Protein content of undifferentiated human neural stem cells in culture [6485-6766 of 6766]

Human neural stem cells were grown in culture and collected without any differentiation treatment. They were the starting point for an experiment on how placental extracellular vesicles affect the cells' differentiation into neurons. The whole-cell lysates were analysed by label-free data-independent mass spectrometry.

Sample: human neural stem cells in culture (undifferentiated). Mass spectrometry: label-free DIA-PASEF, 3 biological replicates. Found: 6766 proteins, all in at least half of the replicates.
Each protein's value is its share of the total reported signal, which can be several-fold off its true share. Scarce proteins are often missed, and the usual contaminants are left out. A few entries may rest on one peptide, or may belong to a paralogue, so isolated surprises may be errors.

SLC7A11 (Cystine/glutamate transporter): 4.3 ppm; SHPRH (E3 ubiquitin-protein ligase SHPRH): 4.3 ppm; LCMT2 (tRNA wybutosine-synthesizing protein 4): 4.3 ppm, found in 2 of 3; SUMF1 (Formylglycine-generating enzyme): 4.3 ppm; LLPH (Protein LLP homolog): 4.3 ppm; SYN1 (Synapsin-1): 4.2 ppm, found in 2 of 3; ATAD2B (ATPase family AAA domain-containing protein 2B): 4.2 ppm, found in 2 of 3; DNAAF2 (Protein kintoun): 4.2 ppm; EDNRB (Endothelin receptor type B): 4.2 ppm; TXNIP (Thioredoxin-interacting protein): 4.2 ppm, found in 2 of 3; UEVLD (Ubiquitin-conjugating enzyme E2 variant 3): 4.2 ppm; NCOA3 (Nuclear receptor coactivator 3): 4.2 ppm; NUB1 (NEDD8 ultimate buster 1): 4.2 ppm; RTN4R (Reticulon-4 receptor): 4.2 ppm; ARNT (Aryl hydrocarbon receptor nuclear translocator): 4.2 ppm; VAMP4 (Vesicle-associated membrane protein 4): 4.2 ppm, found in 2 of 3; RTN4RL2 (Reticulon-4 receptor-like 2): 4.2 ppm, found in 2 of 3; MIF4GD (MIF4G domain-containing protein): 4.1 ppm; APOE (Apolipoprotein E): 4.1 ppm; TCEAL6/TCEAL3 (Transcription elongation factor A protein-like 6): 4.1 ppm; JTB (Protein JTB): 4.1 ppm, found in 2 of 3; CIB1 (Calcium and integrin-binding protein 1): 4.1 ppm; EFHC1 (EF-hand domain-containing protein 1): 4.1 ppm, found in 2 of 3; NR2F1 (COUP transcription factor 1): 4.1 ppm, found in 2 of 3; BMP2K (BMP-2-inducible protein kinase): 4.1 ppm, found in 2 of 3; BRSK1 (Serine/threonine-protein kinase BRSK1): 4.1 ppm; ZNF683 (Tissue-resident T-cell transcription regulator protein ZNF683): 4.1 ppm, found in 2 of 3; RNF146 (E3 ubiquitin-protein ligase RNF146): 4 ppm; NPRL3 (GATOR1 complex protein NPRL3): 4 ppm, found in 2 of 3.
ARHGAP39 (Rho GTPase-activating protein 39): 4 ppm, found in 2 of 3; IP6K1 (Inositol hexakisphosphate kinase 1): 4 ppm; LAGE3 (EKC/KEOPS complex subunit LAGE3): 4 ppm, found in 2 of 3; RRN3 (RNA polymerase I-specific transcription initiation factor RRN3): 4 ppm, found in 2 of 3; TRIM9 (E3 ubiquitin-protein ligase TRIM9): 4 ppm; PDZRN3 (E3 ubiquitin-protein ligase PDZRN3): 4 ppm, found in 2 of 3; TOP3B (DNA topoisomerase 3-beta-1): 4 ppm; VARS2 (Valine--tRNA ligase, mitochondrial): 4 ppm; ZNF250 (Zinc finger protein 250): 4 ppm, found in 2 of 3; KTI12 (Protein KTI12 homolog): 4 ppm; NKX6-1 (Homeobox protein Nkx-6.1): 4 ppm; STOML1 (Stomatin-like protein 1): 4 ppm, found in 2 of 3; MRNIP (MRN complex-interacting protein): 3.9 ppm, found in 2 of 3; CCDC59 (Thyroid transcription factor 1-associated protein 26): 3.9 ppm, found in 2 of 3; LMBR1 (Limb region 1 protein homolog): 3.9 ppm, found in 2 of 3; MYT1 (Myelin transcription factor 1): 3.9 ppm; CHD6 (Chromodomain-helicase-DNA-binding protein 6): 3.9 ppm; WDR81 (WD repeat-containing protein 81): 3.9 ppm, found in 2 of 3; MSRB3 (Methionine-R-sulfoxide reductase B3): 3.9 ppm; RALGAPA2 (Ral GTPase-activating protein subunit alpha-2): 3.9 ppm; ZNF592 (Zinc finger protein 592): 3.9 ppm, found in 2 of 3; PRODH (Proline dehydrogenase 1, mitochondrial): 3.9 ppm; GALT (Galactose-1-phosphate uridylyltransferase): 3.9 ppm; CFAP36 (Cilia- and flagella-associated protein 36): 3.9 ppm; GLCCI1 (Glucocorticoid-induced transcript 1 protein): 3.8 ppm, found in 2 of 3; PLEKHG3 (Pleckstrin homology domain-containing family G member 3): 3.8 ppm; POLR2M (DNA-directed RNA polymerase II subunit GRINL1A, isoforms 4/5): 3.8 ppm; RASSF8 (Ras association domain-containing protein 8): 3.8 ppm, found in 2 of 3; MT2A/MT1G/MT1X (Metallothionein-2): 3.8 ppm.
CNIH1 (Protein cornichon homolog 1): 3.8 ppm; FAM234B (Protein FAM234B): 3.8 ppm; MINK1 (Misshapen-like kinase 1): 3.8 ppm; MAP7 (Ensconsin): 3.8 ppm, found in 2 of 3; FAM210B (Protein FAM210B, mitochondrial): 3.8 ppm; SERPINI1 (Neuroserpin): 3.8 ppm, found in 2 of 3; KAT2B (Histone acetyltransferase KAT2B): 3.7 ppm, found in 2 of 3; CNOT4 (CCR4-NOT transcription complex subunit 4): 3.7 ppm; PSTPIP2 (Proline-serine-threonine phosphatase-interacting protein 2): 3.7 ppm; CNTN4 (Contactin-4): 3.7 ppm, found in 2 of 3; CXCR4 (C-X-C chemokine receptor type 4): 3.7 ppm; NLGN1 (Neuroligin-1): 3.7 ppm, found in 2 of 3; SLC35F1 (Solute carrier family 35 member F1): 3.7 ppm, found in 2 of 3; GAB2 (GRB2-associated-binding protein 2): 3.7 ppm; RLIM (E3 ubiquitin-protein ligase RLIM): 3.7 ppm; TEAD1 (Transcriptional enhancer factor TEF-1): 3.7 ppm; ZNF771 (Zinc finger protein 771): 3.7 ppm, found in 2 of 3; ALKBH1 (Nucleic acid dioxygenase ALKBH1): 3.7 ppm; KMT2B (Histone-lysine N-methyltransferase 2B): 3.7 ppm; OTUD5 (OTU domain-containing protein 5): 3.7 ppm, found in 2 of 3; INPP5K (Inositol polyphosphate 5-phosphatase K): 3.7 ppm; FEZ2 (Fasciculation and elongation protein zeta-2): 3.7 ppm, found in 2 of 3; TIMP2 (Metalloproteinase inhibitor 2): 3.6 ppm, found in 2 of 3; DYNC2H1 (Cytoplasmic dynein 2 heavy chain 1): 3.6 ppm, found in 2 of 3; MACROD2 (ADP-ribose glycohydrolase MACROD2): 3.6 ppm, found in 2 of 3; HMGN3 (High mobility group nucleosome-binding domain-containing protein 3): 3.6 ppm, found in 2 of 3; FANCA (Fanconi anemia group A protein): 3.6 ppm; ZBTB2 (Zinc finger and BTB domain-containing protein 2): 3.6 ppm, found in 2 of 3; DIPK1A (Divergent protein kinase domain 1A): 3.6 ppm.
MKRN1 (E3 ubiquitin-protein ligase makorin-1): 3.6 ppm; SLC19A1 (Reduced folate transporter): 3.5 ppm, found in 2 of 3; SCAMP5 (Secretory carrier-associated membrane protein 5): 3.5 ppm, found in 2 of 3; P2RX4 (P2X purinoceptor 4): 3.5 ppm, found in 2 of 3; SELENOI (Ethanolaminephosphotransferase 1): 3.5 ppm, found in 2 of 3; DYNLT3 (Dynein light chain Tctex-type 3): 3.4 ppm, found in 2 of 3; TCF7L2 (Transcription factor 7-like 2): 3.4 ppm, found in 2 of 3; SENP5 (Sentrin-specific protease 5): 3.4 ppm; SLC25A32 (Solute carrier family 25 member 32): 3.4 ppm; POMT2 (Protein O-mannosyl-transferase 2): 3.4 ppm, found in 2 of 3; C16orf87 (UPF0547 protein C16orf87): 3.4 ppm; APOL2 (Apolipoprotein L2): 3.4 ppm; OPTN (Optineurin): 3.4 ppm; LIN54 (Protein lin-54 homolog): 3.4 ppm; NFX1 (Transcriptional repressor NF-X1): 3.4 ppm, found in 2 of 3; CENPK (Centromere protein K): 3.4 ppm; AP4S1 (AP-4 complex subunit sigma-1): 3.4 ppm; SETX (Probable helicase senataxin): 3.4 ppm, found in 2 of 3; POLR3E (DNA-directed RNA polymerase III subunit RPC5): 3.4 ppm; CEP192 (Centrosomal protein of 192 kDa): 3.3 ppm; PCDHA2 (Protocadherin alpha-2): 3.3 ppm, found in 2 of 3; USP4 (Ubiquitin carboxyl-terminal hydrolase 4): 3.3 ppm, found in 2 of 3; DNAJB4 (DnaJ homolog subfamily B member 4): 3.3 ppm; LMBRD2 (G-protein coupled receptor-associated protein LMBRD2): 3.3 ppm, found in 2 of 3; DNAJC30 (DnaJ homolog subfamily C member 30, mitochondrial): 3.2 ppm, found in 2 of 3; SEMA4D (Semaphorin-4D): 3.2 ppm, found in 2 of 3; POLRMT (DNA-directed RNA polymerase, mitochondrial): 3.2 ppm; ALAS1 (5-aminolevulinate synthase, non-specific, mitochondrial): 3.2 ppm; TSPAN5 (Tetraspanin-5): 3.2 ppm.
BRIP1 (Fanconi anemia group J protein): 3.2 ppm, found in 2 of 3; NTN1 (Netrin-1): 3.2 ppm, found in 2 of 3; TRNAU1AP (tRNA selenocysteine 1-associated protein 1): 3.1 ppm, found in 2 of 3; MAFG (Transcription factor MafG): 3.1 ppm; PYGO2 (Pygopus homolog 2): 3.1 ppm, found in 2 of 3; CHST12 (Carbohydrate sulfotransferase 12): 3.1 ppm; CRAMP1 (Protein cramped-like): 3.1 ppm, found in 2 of 3; GSE1 (Genetic suppressor element 1): 3.1 ppm; HELZ (Probable helicase with zinc finger domain): 3.1 ppm; TMEM237 (Transmembrane protein 237): 3.1 ppm; ANAPC11 (Anaphase-promoting complex subunit 11): 3.1 ppm, found in 2 of 3; HPCAL4 (Hippocalcin-like protein 4): 3.1 ppm, found in 2 of 3; SAMTOR (S-adenosylmethionine sensor upstream of mTORC1): 3 ppm; ADAM22 (Disintegrin and metalloproteinase domain-containing protein 22): 3 ppm, found in 2 of 3; MBTPS1 (Membrane-bound transcription factor site-1 protease): 3 ppm, found in 2 of 3; ZZZ3 (ZZ-type zinc finger-containing protein 3): 3 ppm; NAV2 (Neuron navigator 2): 3 ppm, found in 2 of 3; ZFTA (Zinc finger translocation-associated protein): 3 ppm, found in 2 of 3; ZFHX2 (Zinc finger homeobox protein 2): 3 ppm, found in 2 of 3; ASTN1 (Astrotactin-1): 2.9 ppm, found in 2 of 3; ASIC1 (Acid-sensing ion channel 1): 2.9 ppm, found in 2 of 3; AMER2 (APC membrane recruitment protein 2): 2.9 ppm, found in 2 of 3; CCDC117 (Coiled-coil domain-containing protein 117): 2.9 ppm, found in 2 of 3; SLC2A13 (Proton myo-inositol cotransporter): 2.9 ppm; SYNGR3 (Synaptogyrin-3): 2.9 ppm, found in 2 of 3; TUBGCP5 (Gamma-tubulin complex component 5): 2.9 ppm, found in 2 of 3; TYSND1 (Peroxisomal leader peptide-processing protease): 2.9 ppm; HS6ST1 (Heparan-sulfate 6-O-sulfotransferase 1): 2.9 ppm, found in 2 of 3; OLFM1 (Noelin): 2.9 ppm, found in 2 of 3.
CENATAC (Centrosomal AT-AC splicing factor): 2.9 ppm, found in 2 of 3; ZNF574 (Zinc finger protein 574): 2.9 ppm, found in 2 of 3; ZNF639 (Zinc finger protein 639): 2.9 ppm, found in 2 of 3; SCRT1 (Transcriptional repressor scratch 1): 2.9 ppm, found in 2 of 3; FAM89B (Leucine repeat adapter protein 25): 2.9 ppm, found in 2 of 3; BTBD10 (BTB/POZ domain-containing protein 10): 2.8 ppm, found in 2 of 3; LGR4 (Leucine-rich repeat-containing G-protein coupled receptor 4): 2.8 ppm; AGO3 (Protein argonaute-3): 2.8 ppm, found in 2 of 3; WWP2 (NEDD4-like E3 ubiquitin-protein ligase WWP2): 2.8 ppm, found in 2 of 3; EOGT (EGF domain-specific O-linked N-acetylglucosamine transferase): 2.7 ppm; SLC9A1 (Sodium/hydrogen exchanger 1): 2.7 ppm; PTS (6-pyruvoyl tetrahydrobiopterin synthase): 2.7 ppm, found in 2 of 3; KDELR2 (ER lumen protein-retaining receptor 2): 2.7 ppm, found in 2 of 3; WNT7A (Protein Wnt-7a): 2.7 ppm, found in 2 of 3; TTC9 (Tetratricopeptide repeat protein 9A): 2.7 ppm, found in 2 of 3; DHRS13 (Dehydrogenase/reductase SDR family member 13): 2.7 ppm, found in 2 of 3; TFDP1 (Transcription factor Dp-1): 2.7 ppm; RNF34 (E3 ubiquitin-protein ligase RNF34): 2.7 ppm; LMO3 (LIM domain only protein 3): 2.6 ppm, found in 2 of 3; MCUR1 (Mitochondrial calcium uniporter regulator 1): 2.6 ppm; CHKA (Choline kinase alpha): 2.6 ppm, found in 2 of 3; DSTYK (Dual serine/threonine and tyrosine protein kinase): 2.6 ppm, found in 2 of 3; TPST1 (Protein-tyrosine sulfotransferase 1): 2.6 ppm, found in 2 of 3; RAD17 (Cell cycle checkpoint protein RAD17): 2.6 ppm, found in 2 of 3; KAT6A (Histone acetyltransferase KAT6A): 2.6 ppm; AMOTL1 (Angiomotin-like protein 1): 2.6 ppm, found in 2 of 3; WASF3 (Actin-binding protein WASF3): 2.5 ppm; CEP250 (Centrosome-associated protein CEP250): 2.5 ppm, found in 2 of 3; CDH6 (Cadherin-6): 2.5 ppm, found in 2 of 3.
PEX3 (Peroxisomal biogenesis factor 3): 2.5 ppm; FGFR3 (Fibroblast growth factor receptor 3): 2.5 ppm, found in 2 of 3; CALCOCO1 (Calcium-binding and coiled-coil domain-containing protein 1): 2.5 ppm, found in 2 of 3; OSBPL2 (Oxysterol-binding protein-related protein 2): 2.5 ppm, found in 2 of 3; USP42 (Ubiquitin carboxyl-terminal hydrolase 42): 2.4 ppm, found in 2 of 3; PWWP2A (PWWP domain-containing protein 2A): 2.4 ppm, found in 2 of 3; RGMB (Repulsive guidance molecule B): 2.4 ppm, found in 2 of 3; HDAC5 (Histone deacetylase 5): 2.4 ppm, found in 2 of 3; GID4 (Glucose-induced degradation protein 4 homolog): 2.4 ppm, found in 2 of 3; PRDM15 (PR domain zinc finger protein 15): 2.4 ppm, found in 2 of 3; SLC29A2 (Equilibrative nucleoside transporter 2): 2.4 ppm, found in 2 of 3; RNF139 (E3 ubiquitin-protein ligase RNF139): 2.4 ppm, found in 2 of 3; TMEM38B (Trimeric intracellular cation channel type B): 2.4 ppm, found in 2 of 3; ARHGAP25 (Rho GTPase-activating protein 25): 2.4 ppm, found in 2 of 3; TSPAN31 (Tetraspanin-31): 2.4 ppm; PCDH7 (Protocadherin-7): 2.4 ppm, found in 2 of 3; CWC25 (Pre-mRNA-splicing factor CWC25 homolog): 2.4 ppm, found in 2 of 3; ARK2N (Protein ARK2N): 2.3 ppm, found in 2 of 3; ZNF385A (Zinc finger protein 385A): 2.3 ppm, found in 2 of 3; CIAO2B (Cytosolic iron-sulfur assembly component 2B): 2.3 ppm, found in 2 of 3; DSN1 (Kinetochore-associated protein DSN1 homolog): 2.3 ppm; FXYD6 (FXYD domain-containing ion transport regulator 6): 2.3 ppm, found in 2 of 3; INSR (Insulin receptor): 2.3 ppm; PLEKHG4B (Pleckstrin homology domain-containing family G member 4B): 2.3 ppm, found in 2 of 3; PPP1R14C (Protein phosphatase 1 regulatory subunit 14C): 2.3 ppm, found in 2 of 3; UMAD1 (UBAP1-MVB12-associated (UMA)-domain containing protein 1): 2.2 ppm; NOMO3/NOMO2 (BOS complex subunit NOMO3): 2.2 ppm; C1orf43 (Protein C1orf43): 2.2 ppm, found in 2 of 3; ELOVL6 (Very long chain fatty acid elongase 6): 2.2 ppm, found in 2 of 3.
USP20 (Ubiquitin carboxyl-terminal hydrolase 20): 2.1 ppm, found in 2 of 3; RFTN2 (Raftlin-2): 2.1 ppm, found in 2 of 3; CNTN6 (Contactin-6): 2.1 ppm, found in 2 of 3; STK32C (Serine/threonine-protein kinase 32C): 2.1 ppm, found in 2 of 3; TCEA2 (Transcription elongation factor A protein 2): 2.1 ppm, found in 2 of 3; MED9 (Mediator of RNA polymerase II transcription subunit 9): 2.1 ppm, found in 2 of 3; PPP1R3D (Protein phosphatase 1 regulatory subunit 3D): 2 ppm, found in 2 of 3; ESRRB (Steroid hormone receptor ERR2): 2 ppm; CSTPP1 (Centriolar satellite-associated tubulin polyglutamylase complex regulator 1): 2 ppm, found in 2 of 3; SMIM11 (Small integral membrane protein 11): 2 ppm; STK33 (Serine/threonine-protein kinase 33): 2 ppm, found in 2 of 3; ZNF92 (Zinc finger protein 92): 1.9 ppm, found in 2 of 3; CNST (Consortin): 1.9 ppm, found in 2 of 3; MLLT10 (Protein AF-10): 1.9 ppm; ZNF773 (Zinc finger protein 773): 1.9 ppm, found in 2 of 3; CASD1 (N-acetylneuraminate (7)9-O-acetyltransferase): 1.8 ppm, found in 2 of 3; TAB2 (TGF-beta-activated kinase 1 and MAP3K7-binding protein 2): 1.8 ppm, found in 2 of 3; SH3BP5L (SH3 domain-binding protein 5-like): 1.8 ppm, found in 2 of 3; SLC36A1 (Proton-coupled amino acid transporter 1): 1.8 ppm; SLC43A2 (Large neutral amino acids transporter small subunit 4): 1.8 ppm, found in 2 of 3; MCOLN1 (Mucolipin-1): 1.8 ppm, found in 2 of 3; WDFY2 (WD repeat and FYVE domain-containing protein 2): 1.8 ppm; MAPK10 (Mitogen-activated protein kinase 10): 1.8 ppm, found in 2 of 3; C1QL4 (Complement C1q-like protein 4): 1.8 ppm, found in 2 of 3; CYP27C1 (Cytochrome P450 27C1): 1.8 ppm, found in 2 of 3; BMPR2 (Bone morphogenetic protein receptor type-2): 1.7 ppm, found in 2 of 3; RNF216 (E3 ubiquitin-protein ligase RNF216): 1.7 ppm, found in 2 of 3; RMI1 (RecQ-mediated genome instability protein 1): 1.7 ppm; SIPA1L3 (Signal-induced proliferation-associated 1-like protein 3): 1.7 ppm, found in 2 of 3.
PPP1R1A (Protein phosphatase 1 regulatory subunit 1A): 1.7 ppm, found in 2 of 3; KIAA1958 (Uncharacterized protein KIAA1958): 1.7 ppm, found in 2 of 3; BLTP1 (Bridge-like lipid transfer protein family member 1): 1.7 ppm, found in 2 of 3; PHF1 (PHD finger protein 1): 1.7 ppm, found in 2 of 3; GPR180 (Integral membrane protein GPR180): 1.6 ppm, found in 2 of 3; TMEM87B (Transmembrane protein 87B): 1.6 ppm; PPP1R37 (Protein phosphatase 1 regulatory subunit 37): 1.6 ppm, found in 2 of 3; HSF2 (Heat shock factor protein 2): 1.6 ppm, found in 2 of 3; CRTC3 (CREB-regulated transcription coactivator 3): 1.6 ppm, found in 2 of 3; MYO16 (Unconventional myosin-XVI): 1.6 ppm, found in 2 of 3; EMB (Embigin): 1.5 ppm, found in 2 of 3; ZER1 (Protein zer-1 homolog): 1.5 ppm, found in 2 of 3; ABCA3 (Phospholipid-transporting ATPase ABCA3): 1.5 ppm, found in 2 of 3; WNT4 (Protein Wnt-4): 1.5 ppm, found in 2 of 3; TBC1D19 (TBC1 domain family member 19): 1.4 ppm, found in 2 of 3; ZNF646 (Zinc finger protein 646): 1.4 ppm, found in 2 of 3; ZNF865 (Zinc finger protein 865): 1.4 ppm, found in 2 of 3; F8A1 (40-kDa huntingtin-associated protein): 1.4 ppm, found in 2 of 3; PDSS2 (All trans-polyprenyl-diphosphate synthase PDSS2): 1.4 ppm, found in 2 of 3; SH3PXD2A (SH3 and PX domain-containing protein 2A): 1.4 ppm, found in 2 of 3; FRAS1 (Extracellular matrix organizing protein FRAS1): 1.4 ppm; PHF8 (Histone lysine demethylase PHF8): 1.3 ppm, found in 2 of 3; DNAL4 (Dynein axonemal light chain 4): 1.3 ppm, found in 2 of 3; KNL1 (Outer kinetochore KNL1 complex subunit KNL1): 1.2 ppm, found in 2 of 3; LCORL (Ligand-dependent nuclear receptor corepressor-like protein): 1.2 ppm; GLTP (Glycolipid transfer protein): 1.2 ppm, found in 2 of 3; ZNF3 (Zinc finger protein 3): 1.2 ppm; ATCAY (Caytaxin): 1.2 ppm, found in 2 of 3; ZSCAN25 (Zinc finger and SCAN domain-containing protein 25): 1.1 ppm, found in 2 of 3.
CLK1/CLK4 (Dual specificity protein kinase CLK1): 1.1 ppm, found in 2 of 3; SPOCK1 (Testican-1): 1.1 ppm, found in 2 of 3; PRKAB2 (5'-AMP-activated protein kinase subunit beta-2): 1.1 ppm, found in 2 of 3; CSRNP3 (Cysteine/serine-rich nuclear protein 3): 1.1 ppm, found in 2 of 3; PLEKHB2 (Pleckstrin homology domain-containing family B member 2): 1.1 ppm, found in 2 of 3; SDCCAG8 (Serologically defined colon cancer antigen 8): 1 ppm, found in 2 of 3; BLTP3B (Bridge-like lipid transfer protein family member 3B): 0.98 ppm, found in 2 of 3; ZNF175 (Zinc finger protein 175): 0.92 ppm, found in 2 of 3; RELL1 (RELT-like protein 1): 0.91 ppm; INO80C (INO80 complex subunit C): 0.83 ppm, found in 2 of 3; MAGI3 (Membrane-associated guanylate kinase, WW and PDZ domain-containing protein 3): 0.83 ppm, found in 2 of 3; ARMCX4 (Armadillo repeat-containing X-linked protein 4): 0.8 ppm, found in 2 of 3; CEP76 (Centrosomal protein of 76 kDa): 0.69 ppm, found in 2 of 3; ZBED4 (Zinc finger BED domain-containing protein 4): 0.67 ppm, found in 2 of 3; AKAP5 (A-kinase anchor protein 5): 0.62 ppm, found in 2 of 3; RAB11FIP2 (Rab11 family-interacting protein 2): 0.59 ppm, found in 2 of 3; TFAP4 (Transcription factor AP-4): 0.57 ppm, found in 2 of 3; CENPO (Centromere protein O): 0.43 ppm, found in 2 of 3; MED31 (Mediator of RNA polymerase II transcription subunit 31): 0.39 ppm, found in 2 of 3; WNT5A/WNT5B (Protein Wnt-5a): 0.35 ppm, found in 2 of 3; DYRK1B (Dual specificity tyrosine-phosphorylation-regulated kinase 1B): 0.29 ppm, found in 2 of 3.